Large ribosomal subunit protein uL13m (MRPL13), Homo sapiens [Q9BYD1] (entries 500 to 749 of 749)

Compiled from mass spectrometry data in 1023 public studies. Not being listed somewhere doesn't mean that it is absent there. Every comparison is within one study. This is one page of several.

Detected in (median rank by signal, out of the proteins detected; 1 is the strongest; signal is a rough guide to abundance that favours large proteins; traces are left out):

* adrenal gland — no. 3200 of 6900 (2 studies, 2400 to 4000)
* BJ-5ta cells — no. 3100 of 6400 (1 study)
* high-grade glioma — no. 2600 of 4600 (1 study)
* Jurkat cells — no. 3100 of 6500 (13 studies, middle half 2500 to 3600)
* LX-2 cells — no. 3300 of 7300 (2 studies, 2600 to 4000)
* AMO-1 cells — no. 2800 of 5300 (1 study)
* HFFF-TERT fibroblasts (Homo sapiens with human cytomegalovirus) — no. 2900 of 5800 (1 study)
* myotubes — no. 2300 of 3700 (2 studies, 1800 to 2900)
* kidney tubular epithelial cells — no. 3700 of 9200 (1 study)
* MOLT-4 cells — no. 2900 of 5600 (2 studies, 2500 to 3300)
* primary hepatocytes — no. 2900 of 5400 (2 studies, 2600 to 3100)
* MOLT-16 cells — no. 2300 of 3400 (1 study)
* liver — no. 2800 of 5100 (11 studies, middle half 1900 to 3000)
* naive T cells — no. 2900 of 5400 (1 study)
* 2102Ep cells — no. 2200 of 3200 (1 study)
* WaGa cells (Homo sapiens with Merkel cell polyomavirus) — no. 2500 of 4200 (1 study)
* BT40 cells — no. 2700 of 4600 (1 study)
* PeTa cells — no. 2400 of 3700 (1 study)
* iPSC-derived cardioids — no. 2700 of 4600 (1 study)
* A673 cells — no. 3100 of 5900 (2 studies, 2500 to 3600)
* renal proximal tubular epithelial cells — no. 3400 of 7500 (1 study)
* HSB-2 cells — no. 2300 of 3300 (1 study)
* ARPE-19 cells — no. 3200 of 6600 (2 studies, 2900 to 3600)
* iPSC-derived cardiomyocyte differentiation culture — no. 2600 of 4400 (1 study)
* CCRF-CEM cells — no. 2400 of 3600 (1 study)
* MCF7 and T47D cells — no. 3400 of 7400 (1 study)
* CaOV3 cells — no. 2800 of 5000 (1 study)
* renal proximal tubular epithelial cells (Homo sapiens with BK polyomavirus) — no. 3500 of 7500 (1 study)
* RCC4 cells — no. 3200 of 6300 (1 study)
* COR-L24 cells — no. 3700 of 8500 (1 study)
* DAOY cells — no. 3100 of 5900 (2 studies, 3100 to 3200)
* bone marrow mesenchymal stromal cells — no. 2800 of 4800 (2 studies, 2400 to 3300)
* KM12L4a cells — no. 3100 of 5600 (1 study)
* HCCLM3 cells — no. 3200 of 5800 (1 study)
* U1 cells (Homo sapiens with Human immunodeficiency virus 1) — no. 3400 of 6400 (1 study)
* thoracic aorta — no. 3400 of 6800 (1 study)
* pelvis bone marrow — no. 3100 of 5500 (1 study)
* lentoid bodies — no. 3900 of 8700 (1 study)
* liver spheroids — no. 3300 of 5900 (1 study)
* anterior lens capsule — no. 3100 of 5500 (1 study)
* OPM-2 cells — no. 3800 of 8100 (1 study)
* TIG-3 cells — no. 3500 of 6700 (1 study)
* pluripotent stem cell-derived neurons — no. 2700 of 4100 (1 study)
* bone marrow plasma cells — no. 3000 of 4900 (2 studies, 2400 to 3600)
* nasal epithelium ALI culture (Homo sapiens with Severe acute respiratory syndrome coronavirus 2) — no. 2800 of 4300 (1 study)
* CD4+CCR6+ T cells — no. 3000 of 5000 (1 study)
* nasal epithelium ALI culture — no. 2800 of 4300 (1 study)
* granulosa cells — no. 2900 of 4600 (2 studies, 2000 to 3800)
* MKL-1 cells (Homo sapiens with Merkel cell polyomavirus) — no. 2700 of 3900 (1 study)
* pancreatic stellate cells — no. 2800 of 4200 (1 study)
* iPSC-derived cortical neurons — no. 3200 of 5500 (2 studies, 2400 to 4000)
* skin — no. 3100 of 5000 (2 studies)
* fibroblasts (Homo sapiens with human cytomegalovirus) — no. 3600 of 6600 (1 study)
* NCI-H929 cells — no. 4000 of 8500 (1 study)
* synovial fibroblasts — no. 3400 of 6000 (1 study)
* LGG275 astrocytoma cells — no. 3200 of 5300 (1 study)
* colon mucosa — no. 2900 of 4200 (3 studies, 2200 to 3000)
* memory T cells — no. 3300 of 5500 (1 study)
* pelvis — no. 3300 of 5400 (1 study)
* foreskin fibroblasts — no. 3200 of 5100 (2 studies, 2000 to 4400)
* osteoblasts — no. 3800 of 7100 (1 study)
* HEL cells — no. 3300 of 5500 (1 study)
* naive pluripotent stem cells — no. 3000 of 4300 (1 study)
* craniopharyngioma — no. 3300 of 5300 (1 study)
* skull bone marrow — no. 3000 of 4300 (1 study)
* exocrine pancreas parenchyma — no. 3600 of 5900 (1 study)
* HLE-B3 cells — no. 3200 of 4600 (1 study)
* embryoid bodies — no. 4000 of 7200 (1 study)
* intestinal epithelial cell monolayers — no. 3500 of 5500 (1 study)
* skull — no. 3400 of 5100 (1 study)
* SCaBER cells — no. 3500 of 5400 (1 study)
* JJN-3 cells — no. 4400 of 8400 (1 study)
* HFFF2 cells — no. 3900 of 6700 (1 study)
* vertebra — no. 3600 of 5700 (1 study)
* blastocyst — no. 3700 of 5800 (1 study)
* retinal pigment epithelium — no. 4100 of 7100 (1 study)
* iPSC-derived astrocytes (Homo sapiens with JC polyomavirus) — no. 4200 of 7600 (1 study)
* NALM-6 cells — no. 4400 of 8100 (1 study)
* breast — no. 4100 of 6600 (2 studies, 3800 to 4300)
* HFFF2 cells (Homo sapiens with Human betaherpesvirus 5) — no. 4100 of 6800 (1 study)
* hippocampal graft (Homo sapiens with Mus musculus) — no. 4400 of 7600 (1 study)
* ovarian clear cell carcinoma cells — no. 3900 of 6100 (1 study)
* cerebral cortex — no. 3800 of 5600 (3 studies, 3600 to 4500)
* T-ALL cells — no. 4400 of 7500 (1 study)
* SW1990 cells — no. 4400 of 7000 (1 study)
* KBM-7 cells — no. 4600 of 7500 (1 study)
* pancreatic neuroendocrine neoplasm — no. 4400 of 7000 (1 study)
* placenta barrier model — no. 4500 of 7200 (1 study)
* iPSC-derived retinal pigment epithelium — no. 4700 of 7600 (1 study)
* prefrontal cortex — no. 5200 of 8500 (1 study)
* LM2 cells — no. 4800 of 7400 (1 study)
* iPSC-derived midbrain progenitor cells — no. 4600 of 6700 (1 study)
* iPSC-derived neural cells — no. 5200 of 8300 (1 study)

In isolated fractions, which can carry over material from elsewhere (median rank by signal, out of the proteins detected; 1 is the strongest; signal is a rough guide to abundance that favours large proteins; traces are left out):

* HEK293T cells, mitoribosomes — no. 20 of 580 (1 study)
* HEK293 cells, polysome fractions 9-10 — no. 110 of 2900 (1 study)
* 16HBE14o- cells, microvesicles — no. 170 of 3800 (1 study)
* HEK293 cells, polysome fractions 11-20 — no. 150 of 2300 (1 study)
* mammary epithelial cells, ribosomes — no. 110 of 880 (1 study)
* HEK293T cells, mitochondria — no. 270 of 2800 (3 studies, 210 to 280)
* K562 cells, mitochondria soluble fraction — no. 280 of 2200 (1 study)
* induced pluripotent stem cells, mitochondria-enriched membranes — no. 390 of 3300 (1 study)
* fibroblasts, mitochondria — no. 330 of 2300 (1 study)
* U2OS cells, mitochondrial membranes — no. 430 of 3600 (1 study)
* HEK293F cells, microsomes — no. 430 of 3500 (1 study)
* SH-SY5Y cells, mitochondria — no. 410 of 3000 (1 study)
* HCT116 cells, mitochondria — no. 410 of 2700 (1 study)
* HEK293 cells, mitochondria — no. 450 of 3100 (6 studies, 220 to 790)
* HAP1 cells, mitochondria — no. 430 of 2700 (1 study)
* MDA-MB-231 cells, membranes — no. 560 of 4300 (1 study)
* U2OS cells, mitochondria-enriched membranes — no. 580 of 3900 (1 study)
* fibroblasts, mitochondria-enriched membranes — no. 520 of 3100 (1 study)
* 16HBE14o- cells, microvesicles (Homo sapiens with Mycobacteroides abscessus) — no. 660 of 4500 (1 study)
* T128 cells, cell surface — no. 540 of 2800 (1 study)
* K562 cells, mitochondria insoluble fraction — no. 570 of 2700 (1 study)
* SHEP21N cells, membranes — no. 640 of 3200 (1 study)
* MOLM-13 cells, mitochondria — no. 530 of 2100 (1 study)
* MCF-12F cells, mitochondria — no. 540 of 2100 (1 study)
* U2OS cells, mitochondria — no. 550 of 2100 (1 study)
* T47D cells, mitochondria — no. 560 of 2100 (1 study)
* MDA-MB-231 cells, mitochondria — no. 560 of 2100 (1 study)
* K562 cells, mitochondria — no. 700 of 3100 (1 study)
* pancreatic cancer cell lines, nucleus — no. 700 of 2800 (1 study)
* AMO-1 cells, cell surface — no. 810 of 3300 (1 study)
* RPMI 8226 cells, cell surface — no. 840 of 3400 (1 study)
* engineered vascular tissue, ECM-enriched extract (guanidine) — no. 1300 of 7800 (1 study)
* IMR-90 cells, soluble fraction — no. 1300 of 7100 (1 study)
* SK-N-AS cells, plasma membrane — no. 1000 of 4400 (1 study)
* umbilical vein endothelial cells, mitochondria — no. 850 of 2900 (1 study)
* SK-N-BE(2)-C cells, plasma membrane — no. 1200 of 4900 (1 study)
* HCT116 cells, nucleus — no. 1200 of 4700 (1 study)
* HEK293 cells, soluble fraction — no. 1200 of 4200 (1 study)
* IMR-90 cells, insoluble fraction — no. 1800 of 7300 (1 study)
* engineered vascular tissue, soluble extract — no. 1900 of 8100 (1 study)
* glioblastoma cells, mitochondria-associated membranes — no. 2200 of 7500 (1 study)

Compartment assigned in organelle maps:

* mitochondrion — U2OS cells, Flp-In 293 cells, MRC-5 cells, fibroblasts, HFFF2 cells, liver, HEK293 cells, SGBS adipocytes, THP-1 cells, iNeurons, iPSC-CMs, CFBE41o- cells, A549 cells

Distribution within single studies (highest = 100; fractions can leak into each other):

* RS4;11 cells cell surface 100, KOPN-8 cells cell surface 92, EBV B lymphoblastoid cells cell surface 88, BEL-1 cells cell surface 67, down to SUP-B15 cells cell surface 42
* HL-60 cells 100, PLB-985 cells 56, SD-1 cells 55, ME-1 cells 47, down to Kasumi-1 cells 22
* SU.86.86 cells 100, KYSE-270 cells 97, TT cells 65, COR-L24 cells 22
* CAL-33 cells 100, HEK293T cells 86, SK-N-AS cells 77, Jurkat cells 43
* HepG2 cells 100, HuH-1 cells 80, HuH-6 cells 64, HLE cells 62, down to SNU-387 cells 46
* HPAC cells 100, PANC-1 cells 30, MIA PaCa-2 cells 27, AsPC-1 cells 17, down to SW1990 cells 9
* HepG2 cells 100, HuH-1 cells 81, Huh-6 cells 65, HLE cells 62, down to PH5CH-LTm cells 37
* fractions of MDA-MB-231 cells: motile vesicles 100, blebbisomes 64, large extracellular vesicles 16, small extracellular vesicles 5

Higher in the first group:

* 22Rv1 prostate cancer cells vs benign RWPE-1 cells, both in MEM [human 22Rv1 prostate cancer cells vs human RWPE-1 benign prostate epithelial cells]: 1.9× (n=3)
* adipogenic differentiation (14 days) vs undifferentiated [human bone marrow-derived mesenchymal stromal cells expanded in culture]: 1.8× (n=5)
* 90 days of differentiation vs undifferentiated stem cells [human neocortex-derived neuroepithelial stem cell cultures]: 4.6× (n=3)
* rosiglitazone vs solvent control [adipocytes differentiated in culture from stromal vascular fraction cells of human subcutaneous adipose tissue]: 2.7× (n=7)
* BRG1 knockout after 8 months vs early time point [human HCT116 colorectal cancer cells]: 1.6× (n=2)
* MG132 vs DMSO in cysteine-free medium [human HEK293T cells]: 2.1× (n=4)
* serum-free substitute vs fetal bovine serum at seeding, 1 week culture [3D spheroids of primary human hepatocytes]: 2.1× (n=4)
* narciclasine (24 h) vs DMSO [human HMC3 microglial cells]: 1.5× (n=3)
* Torin2 (24 h) vs DMSO [human HMC3 microglial cells]: 1.8× (n=3)
* PSTK knockout vs wild type, both treated with BSO [human HT-1080 cells]: 1.7× (n=5)
* FAM134A/B/C, TEX264 and CCPG1 quintuple knockout vs wild type [day-12 induced neurons derived from human H9 embryonic stem cells]: 1.3× (n=3)
* ATG12 knockout vs wild type [day-12 induced neurons derived from human H9 embryonic stem cells]: 1.3× (n=3)
* day 13 of differentiation vs day 0 iPSCs [human Ff-I01 iPSCs differentiated into hepatocyte-like cells in 2D culture]: 1.3× (n=3)
* day 17 of differentiation vs day 0 iPSCs [human Ff-I01 iPSCs differentiated into hepatocyte-like cells in 2D culture]: 1.8× (n=2)
* imatinib-resistant ImR vs parental K562, both drug-free [human K562 chronic myeloid leukemia cells and their imatinib-resistant derivative ImR]: 1.5× (n=4)
* differentiation day 3 (72 h) vs proliferating myoblasts (day -1) [immortalized human KM155C25 skeletal muscle satellite cells]: 1.5× (n=3)
* differentiation day 4 (96 h) vs proliferating myoblasts (day -1) [immortalized human KM155C25 skeletal muscle satellite cells]: 1.6× (n=3)
* hepatocellular carcinoma tumor vs adjacent non-tumor tissue [liver tissue from patients with hepatocellular carcinoma]: 2.5× (n=124)
* lymphocyte-rich hepatocellular carcinoma vs adjacent normal tissue [formalin-fixed paraffin-embedded liver tissue from patients with hepatocellular carcinoma]: 1.6× (n=13)
* hepatocellular carcinoma tumor vs adjacent non-tumorous liver [immune cell-depleted cell pellets (tumor, hepatocyte and stromal cells) from liver tissue of patients with hepatocellular carcinoma]: 1.9× (n=29)
* LNCaP prostate cancer cells vs benign RWPE-1 cells, both in MEM [human LNCaP prostate cancer cells vs human RWPE-1 benign prostate epithelial cells]: 2× (n=3)
* E14 (1 µM, 18 h) vs DMSO [human MM.1S multiple myeloma cells]: 1.7× (n=4)
* day 59 duct-like organoids vs day 13 pancreatic progenitors [pancreatic cells differentiated in vitro from human embryonic stem cell line HUES8]: 1.3× (n=3)
* MVA infection (12 h) vs mock-infected (12 h) [PMA-differentiated human THP-1 macrophages]: 1.4× (n=2)
* MVA infection with cytosine arabinoside (12 h) vs mock-infected (12 h) [PMA-differentiated human THP-1 macrophages]: 1.3× (n=2)

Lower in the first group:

* TGS1 knockdown vs control shRNA [human acute myeloid leukaemia cells]: 1.6× (n=3)
* LPS (24 h) vs untreated [differentiated polarized monolayers of human ARPE-19 cells]: 2.1× (n=3)
* osteogenic induction for 14 days vs growth medium (day 0), mock control cells [human ASC/TERT1 adipose-derived mesenchymal stem cells carrying an empty vector]: 1.6× (n=3)
* BT-549 triple-negative breast cancer cells vs non-tumorigenic MCF-10A cells [human BT-549 breast cancer cells vs human MCF-10A breast epithelial cells]: 2× (n=9)
* RS-35d (20 µM, 24 h) vs DMSO vehicle [human BxPC-3 pancreatic ductal adenocarcinoma cells]: 2.6× (n=3)
* IMT1 (24 h) vs untreated [cultured human cancer cells]: 3× (n=5)
* IMT1 (48 h) vs untreated [cultured human cancer cells]: 3.3× (n=5)
* IMT1 (96 h) vs untreated [cultured human cancer cells]: 4.1× (n=5)
* hESC-macrophage engraftment vs no macrophages, day 3 [engineered cardiac microtissues from human embryonic stem cell-derived cardiomyocytes and fibroblasts]: 1.7× (n=7)
* day 25 vs day 0 of differentiation [human cerebral organoids derived from stem cells]: 1.3× (n=4)
* day 43 vs day 0 of differentiation [human cerebral organoids derived from stem cells]: 1.5× (n=4)
* day 70 vs day 0 of differentiation [human cerebral organoids derived from stem cells]: 1.7× (n=4)
* day 120 vs day 0 of differentiation [human cerebral organoids derived from stem cells]: 1.7× (n=4)
* cortical organoids (IDMA medium) vs undifferentiated iPSCs [10-week cortical organoids differentiated from human induced pluripotent stem cells vs human induced pluripotent stem cells (UCLiOO017-A-1 line)]: 2.1× (n=3)
* GC7 vs untreated [human DU145 prostate cancer cells]: quantified only in DU145 control (n=3)
* USP18 knockout vs wild type, both treated with IFN [human HAP1 cells]: quantified only in WT + IFN (n=3)
* 20 µM berberine vs DMSO control [human HCT116 colon cancer cells]: 17× (n=3, technical repeats)
* 40 µM berberine vs DMSO control [human HCT116 colon cancer cells]: 2.6× (n=3, technical repeats)
* MRPS27 knockout vs wild type [human HEK293 cells]: 1.7× (n=4)
* MRPS31 knockout vs wild type [human HEK293 cells]: 2.1× (n=4)
* GTPBP8 knockout vs wild type [mitochondria isolated from human HEK293 cells]: 1.8× (n=3)
* MFN2 knockout vs wild type [human HEK293 cells]: 1.6× (n=5)
* COX6B1 knockout vs wild type [human HEK293 cells]: 2.3× (n=3)
* ATP5F1B knockout vs wild type [human HEK293 cells]: 2.3× (n=3)
* doxycycline-induced SPG7 E409Q vs uninduced (DMSO) [human HEK cells with inducible His-tagged SPG7]: 3.3× (n=5)
* chronic heat stress 39 °C for 4 days vs 37 °C, Hsp90α knockout [human HEK293T cells]: 1.8× (n=3)
* HNF4A DNA-binding domain deletion vs wild type, at day 9 [hepatic progenitor cells (day 9 of differentiation) derived from human embryonic stem cells]: 1.6× (n=4)
* HNF4A DNA-binding domain deletion vs wild type, at day 16 [immature hepatocytes (day 16 of differentiation) derived from human embryonic stem cells]: 1.7× (n=4)
* 25 µM mitragynine (24 h) vs DMSO vehicle [human HT-29 colorectal adenocarcinoma cells]: 2.1× (n=5)
* 50 µM mitragynine (24 h) vs DMSO vehicle [human HT-29 colorectal adenocarcinoma cells]: 1.9× (n=5)
* ionizing radiation-induced senescence vs proliferating cells [human hTERT RPE-1 retinal pigment epithelial cells]: 1.6× (n=4)
* day 10 vs day 0 of neuronal differentiation [H9 human embryonic stem cells differentiating into induced neurons by NGN2 induction]: 1.3× (n=2)
* day 12 vs day 0 of neuronal differentiation [H9 human embryonic stem cells differentiating into induced neurons by NGN2 induction]: 1.5× (n=2)
* day 28 of neuronal differentiation vs undifferentiated iPSCs [human KOLF2.1J iPSCs differentiated into neurons in culture]: 1.7× (n=5)
* MYLIP knockdown vs non-targeting control [lysosomes isolated by Lyso-IP from human K562 CRISPRi cells (total lysosomal extract)]: 1.3× (n=3)
* day 15 of differentiation vs day 0, wild type [human LUHMES cells differentiated towards neurons in culture]: 1.8× (n=3)
* cisplatin-resistant vs cisplatin-sensitive [human MDA-MB-231 triple-negative breast cancer cells]: 1.5× (n=3)
* TR-57 (150 nM, 48 h) vs DMSO vehicle [human MDA-MB-231 triple-negative breast cancer cells]: 3.8× (n=11)
* MDA-MB-231 triple-negative breast cancer cells vs non-tumorigenic MCF-10A cells [human MDA-MB-231 breast cancer cells vs human MCF-10A breast epithelial cells]: 4.1× (n=9)
* BCL2 inhibitor (72 h) vs DMSO [human high-grade serous ovarian cancer cells]: 2.5× (n=3)
* compound T (48 h) vs DMSO [human PC3 cells]: 2.6× (n=3)
* STAU1 knockdown vs control [human RD embryonal rhabdomyosarcoma cells]: 1.5× (n=3)
* day 8 vs day 0 of neuronal induction, 2D culture [human ReNcell neural stem cells differentiated into neurons]: 1.4× (n=2)
* 10 µM TBBPA vs DMSO (8 days) [in vitro differentiated human SGBS adipocytes]: 3.2× (n=4)
* 500 nM decitabine vs untreated [human SKOV3-IP1 ovarian cancer cells]: 1.8× (n=3)

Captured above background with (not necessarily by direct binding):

* GFP-ELOF1 pull-down vs GFP alone, untreated [GFP pull-downs from chromatin-enriched fractions of human cells]: 4.1× (n=4)
* mutant GFP-ELOF1 pull-down vs GFP alone, untreated [GFP pull-downs from chromatin-enriched fractions of human cells]: 4.3× (n=4)
* AMANZI G RNA pull-down vs sense control RNA pull-down [RNA pull-downs from nuclear extract of human cultured cells]: 2.6× (n=3)
* BirA*-ARGLU1 pull-down vs BirA* alone, both vehicle-treated [BioID streptavidin pull-downs of BirA*-ARGLU1 from human Flp-In T-REx 293 cells vs streptavidin pull-downs of BirA* control from human Flp-In T-REx 293 cells]: 58× (n=2)
* hnRNP U immunoprecipitation vs control IgG [immunoprecipitates from cytoplasmic extracts of human HCT116 cells]: quantified only in hnRNP U IP (n=4)
* anti-p62 immunoprecipitation vs IgG control, tetrasomy 5 cells with bafilomycin A1 [immunoprecipitates from human HCT116 colon carcinoma cells]: quantified only in 5/4 p62 BafA1 (n=4)
* UV crosslinked vs non-crosslinked [poly(A) RNA-bound proteins from mitochondria isolated from 4-thiouridine-labelled human HEK293e cells]: quantified only in crosslinked (n=3)
* SH-SZT2 pull-down (starved) vs SH-GFP pull-down [anti-Strep pull-downs from human HEK293 Flp-In T-REx cells inducibly expressing SH-tagged bait]: quantified only in SZT2 starved (n=6)
* COX4-FLAG pull-down vs untagged control [anti-FLAG pull-downs from human HEK293 cells]: 2.6× (n=3)
* MTS-APEX2 labelling pull-down vs negative control [streptavidin pull-downs of biotin-labelled proteins from human HEK293 cells expressing mitochondrial matrix-targeted APEX2]: quantified only in MTS-APEX2 (n=3)
* RAB5C-SAMM50 split-TurboID vs SAMM50 C-terminal half alone, steady state [streptavidin pull-downs of biotinylated proteins from human HEK293 cells expressing split-TurboID constructs]: quantified only in RAB5C-SAMM50 split (n=3)
* EGFP-MAST1 truncation mast27 pull-down vs EGFP alone [GFP-Trap pull-downs from human HEK293 cells overexpressing EGFP-tagged constructs]: 9.2× (n=3)
* EGFP-MAST1 truncation mast116 pull-down vs EGFP alone [GFP-Trap pull-downs from human HEK293 cells overexpressing EGFP-tagged constructs]: 16× (n=3)
* EGFP-MAST1 truncation mast168 pull-down vs EGFP alone [GFP-Trap pull-downs from human HEK293 cells overexpressing EGFP-tagged constructs]: 21× (n=3)
* anti-TOMM20 antibody vs control IgG [antibody-guided proximity-labeling pull-downs from human HEK293T cells]: 8.4× (n=3)
* TwinStrep-AMPK alpha1 pull-down vs vector control pull-down [Strep affinity pull-downs from human HEK293T cells]: 6.6× (n=3)
* NDUFAB1-FLAG pull-down vs wild-type control pull-down [anti-FLAG pull-downs from human HEK293T cells]: 3.6× (n=3)
* GTPBP5::FLAG pull-down vs control HEK293T FLAG pull-down [anti-FLAG pull-downs from mitochondria of human HEK293T Flp-In T-REx cells]: 21× (n=2)
* H1.2 pull-down vs empty beads [Strep-Tactin pull-downs from human HEK293T cell lysate]: 44× (n=3)
* H1.2 pull-down vs beads only [Strep-tag pull-downs from human HEK293T cell lysate with recombinant H1.2 bait vs Strep-tag pull-downs from human HEK293T cell lysate with no bait protein]: 340× (n=3)
* GPER1-APEX2 with estradiol vs APEX2-NES control [streptavidin pull-downs of biotinylated proteins from human HEK293T cells transiently expressing APEX2 fusion proteins]: 2.5× (n=3)
* TurboID::SQSTM1 pull-down vs TurboID alone [streptavidin pull-downs of biotinylated proteins from human HEK-293T cells transduced with lentiviral constructs]: 4.1× (n=4)
* Flag-YTHDC1 pull-down vs empty vector pull-down [anti-FLAG pull-downs from human HEK293T cells]: 11× (n=3)
* HA-tagged IGF2BP2 pull-down vs empty-vector control pull-down, mock-infected [anti-HA pull-downs from human Huh7.5 hepatoma cells]: quantified only in IGF2BP2 mock (n=5)
* TRIM24 pull-down vs IgG [RIME pull-downs from human MCF-7 cells]: quantified only in MCF-7 TRIM24 (n=4)
* ERα pull-down vs IgG, both DMSO-treated [RIME pull-downs from human MCF-7 cells]: 2.2× (n=4)
* anti-ER pull-down vs rabbit IgG, both Nutlin-treated [RIME pull-downs from human MCF7 cells]: 2.2× (n=4)
* SRSF7-GFP pull-down vs GFP alone, both with DMSO-free untreated cells [anti-GFP pull-downs from human MDA-MB-231 cells expressing SRSF7-GFP vs anti-GFP pull-downs from human MDA-MB-231 cells expressing GFP]: 3.7× (n=4)
* SAMMSON probe pull-down vs LacZ control probe pull-down [ChIRP pull-downs from human OMM1 uveal melanoma cells]: quantified only in SAMMSON probe (n=3)

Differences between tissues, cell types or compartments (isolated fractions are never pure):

* membrane/organelle fraction vs cytosol, resting cells [Homo sapiens CD4+ T cells]: 2.9× higher (n=3)
* HCT116 vs HCT15 cells, both with BSA vehicle [Homo sapiens]: 1.7× higher (n=6)
* nuclear fraction vs cytoplasmic fraction [Homo sapiens HEK293F cells]: 1.6× higher (n=4)
* HepG2 cells vs PH5CH hepatocytes [Homo sapiens]: 1.7× higher (n=3)
* KURAMOCHI vs CAOV3 cells [Homo sapiens]: 1.6× higher (n=6)
* MoVes vs small EVs [extracellular vesicles from human MDA-MB-231 breast cancer cells]: 21× higher (n=3)
* islets vs exocrine tissue, non-pregnant [Homo sapiens]: 1.5× higher (n=6)
* PC3 vs 22RV1 cells, both vehicle controls in full medium [Homo sapiens]: 2.8× lower (n=2)